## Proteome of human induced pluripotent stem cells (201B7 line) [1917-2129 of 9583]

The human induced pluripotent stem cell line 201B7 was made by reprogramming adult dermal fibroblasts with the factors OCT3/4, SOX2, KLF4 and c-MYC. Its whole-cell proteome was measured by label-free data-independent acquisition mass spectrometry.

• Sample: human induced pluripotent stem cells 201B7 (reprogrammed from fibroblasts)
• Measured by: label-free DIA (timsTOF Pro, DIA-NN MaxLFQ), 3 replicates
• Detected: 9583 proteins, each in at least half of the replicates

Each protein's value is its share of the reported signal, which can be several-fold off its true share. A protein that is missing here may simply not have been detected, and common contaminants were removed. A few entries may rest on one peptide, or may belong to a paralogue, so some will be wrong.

Prefoldin subunit 5 (PFDN5): 100 ppm; Beta-1-syntrophin (SNTB1): 100 ppm; Protein YIPF5 (YIPF5): 100 ppm; Secreted frizzled-related protein 2 (SFRP2): 100 ppm; Coiled-coil domain-containing protein 86 (CCDC86): 100 ppm; Sin3 histone deacetylase corepressor complex component SDS3 (SUDS3): 100 ppm; Glycogen synthase kinase-3 beta (GSK3B): 100 ppm; Vacuolar protein-sorting-associated protein 25 (VPS25): 100 ppm; Symplekin (SYMPK): 100 ppm; Succinate--CoA ligase [ADP-forming] subunit beta, mitochondrial (SUCLA2): 100 ppm; Pirin (PIR): 100 ppm; 3-ketoacyl-CoA thiolase, peroxisomal (ACAA1): 100 ppm; Polynucleotide 5'-hydroxyl-kinase NOL9 (NOL9): 100 ppm; tRNA endonuclease ANKZF1 (ANKZF1): 100 ppm; Protein FAM162A (FAM162A): 100 ppm; Transcriptional coactivator YAP1 (YAP1): 100 ppm; Aspartyl/asparaginyl beta-hydroxylase (ASPH): 100 ppm; Ras-related protein Rab-34 (RAB34): 100 ppm; Aspartate--tRNA ligase, mitochondrial (DARS2): 100 ppm; Neuronal pentraxin-1 (NPTX1): 100 ppm; Guanine nucleotide-binding protein subunit beta-4 (GNB4): 100 ppm; DDB1- and CUL4-associated factor 7 (DCAF7): 100 ppm; Protein SDA1 homolog (SDAD1): 100 ppm; Gem-associated protein 4 (GEMIN4): 100 ppm; Cystathionine gamma-lyase (CTH): 100 ppm; Paxillin (PXN): 100 ppm.
Protein CDV3 homolog (CDV3): 100 ppm; GTPase NRas (NRAS): 100 ppm; Mitogen-activated protein kinase kinase kinase 7 (MAP3K7): 100 ppm; Small ribosomal subunit protein mS29 (DAP3): 100 ppm; Transmembrane protein 201 (TMEM201): 100 ppm; Histone acetyltransferase type B catalytic subunit (HAT1): 100 ppm; Damage-control phosphatase ARMT1 (ARMT1): 100 ppm; Telomere length regulation protein TEL2 homolog (TELO2): 100 ppm; RNA polymerase II-associated protein 1 (RPAP1): 100 ppm; Fumarylacetoacetase (FAH): 100 ppm; S-methyl-5'-thioadenosine phosphorylase (MTAP): 100 ppm; Adenylate kinase isoenzyme 1 (AK1): 100 ppm; AP-3 complex subunit mu-1 (AP3M1): 100 ppm; Aldehyde dehydrogenase family 16 member A1 (ALDH16A1): 100 ppm; Transcriptional repressor CTCF (CTCF): 100 ppm; CDKN2A-interacting protein (CDKN2AIP): 100 ppm; Leucine carboxyl methyltransferase 1 (LCMT1): 100 ppm; Man(5)GlcNAc(2)-PP-dolichol translocation protein RFT1 (RFT1): 100 ppm; Heme oxygenase 1 (HMOX1): 100 ppm; Small COPII coat GTPase SAR1A (SAR1A): 100 ppm; Putative uncharacterized protein FLJ37218 (Q8N1Y9): 100 ppm, detected in 2 of 3; Cytosolic Fe-S cluster assembly factor NUBP2 (NUBP2): 100 ppm; Elongator complex protein 1 (ELP1): 100 ppm; eEF1A lysine and N-terminal methyltransferase (METTL13): 100 ppm; MICOS complex subunit MIC26 (APOO): 100 ppm; Protein NipSnap homolog 2 (NIPSNAP2): 100 ppm.
Protein transport protein Sec24D (SEC24D): 100 ppm; DNA-directed RNA polymerase II subunit RPB9 (POLR2I): 100 ppm; Pre-mRNA 3'-end-processing factor FIP1 (FIP1L1): 100 ppm; Large ribosomal subunit protein mL41 (MRPL41): 100 ppm; RRP15-like protein (RRP15): 100 ppm; Dynamin-2 (DNM2): 100 ppm; AP-3 complex subunit delta-1 (AP3D1): 100 ppm; Periphilin-1 (PPHLN1): 100 ppm; NADH dehydrogenase [ubiquinone] 1 beta subcomplex subunit 3 (NDUFB3): 100 ppm; U4/U6 small nuclear ribonucleoprotein Prp3 (PRPF3): 100 ppm; Gamma-soluble NSF attachment protein (NAPG): 100 ppm; Galactokinase (GALK1): 100 ppm; Mitochondrial Rho GTPase 2 (RHOT2): 100 ppm; Polyglutamine-binding protein 1 (PQBP1): 100 ppm; Ras-related protein Rab-21 (RAB21): 100 ppm; AP-1 complex subunit mu-1 (AP1M1): 100 ppm; Nuclear transcription factor Y subunit beta (NFYB): 100 ppm; Glycine cleavage system H protein, mitochondrial (GCSH): 100 ppm; C-terminal-binding protein 1 (CTBP1): 100 ppm; Microtubule cross-linking factor 1 (MTCL1): 100 ppm; MKI67 FHA domain-interacting nucleolar phosphoprotein (NIFK): 100 ppm; FAST kinase domain-containing protein 2, mitochondrial (FASTKD2): 100 ppm; KIF-binding protein (KIFBP): 100 ppm; Transcription elongation factor A protein-like 4 (TCEAL4): 100 ppm; Diphosphomevalonate decarboxylase (MVD): 100 ppm; Endoplasmic reticulum transmembrane helix translocase (ATP13A1): 100 ppm.
Dehydrogenase/reductase SDR family member 11 (DHRS11): 100 ppm; Glucosamine 6-phosphate N-acetyltransferase (GNPNAT1): 100 ppm; Large ribosomal subunit protein uL16m (MRPL16): 100 ppm; NAD-dependent protein deacylase sirtuin-5, mitochondrial (SIRT5): 100 ppm; Synaptic vesicle membrane protein VAT-1 homolog-like (VAT1L): 100 ppm; Nucleosome-remodeling factor subunit BPTF (BPTF): 100 ppm; GPN-loop GTPase 1 (GPN1): 100 ppm; 3-mercaptopyruvate sulfurtransferase (MPST): 100 ppm; NADH dehydrogenase [ubiquinone] 1 beta subcomplex subunit 5, mitochondrial (NDUFB5): 100 ppm; Enhancer of mRNA-decapping protein 4 (EDC4): 100 ppm; Kinetochore-associated protein 1 (KNTC1): 99 ppm; V-type proton ATPase subunit G 1 (ATP6V1G1): 99 ppm; Follistatin-related protein 1 (FSTL1): 99 ppm; E3 ubiquitin-protein ligase BRE1A (RNF20): 99 ppm; Transcription elongation factor SPT6 (SUPT6H): 99 ppm; Bifunctional coenzyme A synthase (COASY): 99 ppm; Synaptobrevin homolog YKT6 (YKT6): 99 ppm; UMP-CMP kinase (CMPK1): 99 ppm; Selenoprotein F (SELENOF): 99 ppm; tRNA (guanine-N(7)-)-methyltransferase non-catalytic subunit WDR4 (WDR4): 99 ppm; Heme-binding protein 1 (HEBP1): 99 ppm; Ribosomal protein eL22-like (RPL22L1): 99 ppm; Tyrosine-protein kinase CSK (CSK): 99 ppm; Liprin-alpha-3 (PPFIA3): 99 ppm; Recombining binding protein suppressor of hairless (RBPJ): 99 ppm; ATP-binding cassette sub-family F member 2 (ABCF2): 99 ppm.
CCR4-NOT transcription complex subunit 3 (CNOT3): 99 ppm; F-box only protein 22 (FBXO22): 99 ppm; Transcription factor BTF3 (BTF3): 99 ppm; WD repeat-containing protein 46 (WDR46): 99 ppm; Isoleucine--tRNA ligase, mitochondrial (IARS2): 98 ppm; Protein canopy homolog 3 (CNPY3): 98 ppm; Ras-related protein Rab-11B (RAB11B): 98 ppm; Calcium uniporter protein, mitochondrial (MCU): 98 ppm; Zinc finger CCCH-type antiviral protein 1 (ZC3HAV1): 98 ppm; Calcium load-activated calcium channel (TMCO1): 98 ppm; TGF-beta-activated kinase 1 and MAP3K7-binding protein 1 (TAB1): 98 ppm; Nucleolar protein 11 (NOL11): 98 ppm; NAD(P)H-hydrate epimerase (NAXE): 98 ppm; Tubulin beta-6 chain (TUBB6): 98 ppm; Coilin (COIL): 98 ppm; Lipoamide acyltransferase component of branched-chain alpha-keto acid dehydrogenase complex, mitochondrial (DBT): 98 ppm; tRNA (guanine(6)-N(2))-methyltransferase THUMP3 (THUMPD3): 98 ppm; Beta-hexosaminidase subunit beta (HEXB): 98 ppm; EKC/KEOPS complex subunit TP53RK (TP53RK): 98 ppm; Large ribosomal subunit protein bL27m (MRPL27): 98 ppm; Small ribosomal subunit protein mS22 (MRPS22): 98 ppm; 28S rRNA (cytosine-C(5))-methyltransferase (NSUN5): 98 ppm; E3 ubiquitin-protein ligase CHIP (STUB1): 98 ppm; Acetoacetyl-CoA synthetase (AACS): 97 ppm; Cleavage stimulation factor subunit 2 tau variant (CSTF2T): 97 ppm; Elongation factor-like GTPase 1 (EFL1): 97 ppm.
Programmed cell death protein 4 (PDCD4): 97 ppm; Tyrosine-protein phosphatase non-receptor type 1 (PTPN1): 97 ppm; Ras-related protein Rab-14 (RAB14): 97 ppm; Microfibrillar-associated protein 2 (MFAP2): 97 ppm; Syntaxin-7 (STX7): 97 ppm; Integrator complex subunit 11 (INTS11): 97 ppm; Cullin-4B (CUL4B): 97 ppm, detected in 2 of 3; Oxygen-dependent coproporphyrinogen-III oxidase, mitochondrial (CPOX): 97 ppm; Peptidyl-prolyl cis-trans isomerase NIMA-interacting 1 (PIN1): 97 ppm; Large ribosomal subunit protein bL9m (MRPL9): 97 ppm; Lipoma-preferred partner (LPP): 97 ppm; Exocyst complex component 6B (EXOC6B): 97 ppm; Small subunit processome component 20 homolog (UTP20): 97 ppm; DNA primase small subunit (PRIM1): 97 ppm; Ribonuclease P protein subunit p38 (RPP38): 97 ppm; Protein ELYS (AHCTF1): 97 ppm; Dehydrogenase/reductase SDR family member 4 (DHRS4): 96 ppm; Serum response factor (SRF): 96 ppm; cAMP-dependent protein kinase type I-alpha regulatory subunit (PRKAR1A): 96 ppm; Eukaryotic translation initiation factor 4E type 2 (EIF4E2): 96 ppm; Cleavage stimulation factor subunit 1 (CSTF1): 96 ppm; DNA repair protein RAD50 (RAD50): 96 ppm; Serine/threonine-protein kinase N1 (PKN1): 96 ppm; Importin subunit alpha-3 (KPNA4): 96 ppm; Cell growth-regulating nucleolar protein (LYAR): 96 ppm; Voltage-gated monoatomic cation channel TMEM109 (TMEM109): 96 ppm.
Uridine-cytidine kinase 2 (UCK2): 96 ppm; Importin-8 (IPO8): 96 ppm; Oxidized purine nucleoside triphosphate hydrolase (NUDT1): 96 ppm; Glycine amidinotransferase, mitochondrial (GATM): 96 ppm; SEC23-interacting protein (SEC23IP): 96 ppm; DNA replication complex GINS protein SLD5 (GINS4): 96 ppm; Guanine nucleotide-binding protein subunit alpha-13 (GNA13): 96 ppm; Cytoplasmic FMR1-interacting protein 1 (CYFIP1): 96 ppm; Golgin subfamily A member 3 (GOLGA3): 96 ppm; Inositol-tetrakisphosphate 1-kinase (ITPK1): 96 ppm; Aurora kinase B (AURKB): 96 ppm; Choline/ethanolamine transporter FLVCR1 (FLVCR1): 95 ppm; Major facilitator superfamily domain-containing protein 10 (MFSD10): 95 ppm; Immediate early response 3-interacting protein 1 (IER3IP1): 95 ppm; N-acetyl-D-glucosamine kinase (NAGK): 95 ppm; Chromodomain-helicase-DNA-binding protein 7 (CHD7): 95 ppm; Elongation factor Ts, mitochondrial (TSFM): 95 ppm; RNA 3'-terminal phosphate cyclase-like protein (RCL1): 95 ppm; Rho guanine nucleotide exchange factor 2 (ARHGEF2): 95 ppm; MMS19 nucleotide excision repair protein homolog (MMS19): 95 ppm; Nucleobindin-2 (NUCB2): 95 ppm; Enoyl-CoA delta isomerase 2 (ECI2): 95 ppm; NADH dehydrogenase [ubiquinone] 1 alpha subcomplex subunit 10, mitochondrial (NDUFA10): 95 ppm; Serine/threonine-protein phosphatase CPPED1 (CPPED1): 95 ppm; Golgi resident protein GCP60 (ACBD3): 95 ppm; Regulator of nonsense transcripts 3B (UPF3B): 95 ppm.
Tumor protein D52 (TPD52): 94 ppm; Methyl-CpG-binding domain protein 3 (MBD3): 94 ppm; pre-mRNA 3' end processing protein WDR33 (WDR33): 94 ppm; Endophilin-B1 (SH3GLB1): 94 ppm; Large ribosomal subunit protein uL22m (MRPL22): 94 ppm; Cytochrome c oxidase assembly factor 3 homolog, mitochondrial (COA3): 94 ppm; Kynurenine--oxoglutarate transaminase 3 (KYAT3): 94 ppm; Cathepsin B (CTSB): 94 ppm; Glutamate--cysteine ligase catalytic subunit (GCLC): 94 ppm; 3-hydroxyisobutyryl-CoA hydrolase, mitochondrial (HIBCH): 94 ppm; E3 ubiquitin-protein ligase UHRF1 (UHRF1): 94 ppm; Prostaglandin reductase 2 (PTGR2): 94 ppm; Allograft inflammatory factor 1-like (AIF1L): 94 ppm; NPC intracellular cholesterol transporter 1 (NPC1): 94 ppm; Protein argonaute-2 (AGO2): 94 ppm; Cytoplasmic dynein 1 light intermediate chain 2 (DYNC1LI2): 94 ppm; Glycogen [starch] synthase, muscle (GYS1): 94 ppm; Prolyl 3-hydroxylase 1 (P3H1): 94 ppm; Protein Jumonji (JARID2): 94 ppm; Scaffold protein ILK (ILK): 94 ppm; Exosome complex component RRP42 (EXOSC7): 94 ppm; PDZ and LIM domain protein 5 (PDLIM5): 94 ppm; Splicing factor 3B subunit 5 (SF3B5): 94 ppm; Ribonuclease inhibitor (RNH1): 94 ppm; RNA polymerase-associated protein RTF1 homolog (RTF1): 94 ppm; Pre-mRNA-processing factor 17 (CDC40): 94 ppm.
Propionyl-CoA carboxylase alpha chain, mitochondrial (PCCA): 94 ppm; Translation initiation factor eIF2B subunit epsilon (EIF2B5): 94 ppm; Ubiquitin domain-containing protein UBFD1 (UBFD1): 94 ppm; Histone-binding protein RBBP7 (RBBP7): 93 ppm; Thymidylate synthase (TYMS): 93 ppm.